Bacillus subtilis Ribosome-recycling factor (frr)

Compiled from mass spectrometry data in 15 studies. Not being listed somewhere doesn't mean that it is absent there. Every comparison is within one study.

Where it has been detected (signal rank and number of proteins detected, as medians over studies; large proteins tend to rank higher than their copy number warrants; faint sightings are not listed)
  cultured cells	#110 of 1600 (9 studies, middle half 71 to 140)
  spores and germinating cells	#120 of 1500 (1 study)
  pellicle biofilm	#170 of 2500 (1 study)
  spores	#210 of 1500 (2 studies, 95 to 320)

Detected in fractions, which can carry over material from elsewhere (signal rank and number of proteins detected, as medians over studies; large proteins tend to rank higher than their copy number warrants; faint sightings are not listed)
  cultured cells, cytosol	#170 of 930 (2 studies, 93 to 250)

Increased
  60 min at 54 °C vs before heat shock, wild type — Bacillus subtilis cultures grown in LB medium at 37 °C — 2.5-fold (n=3)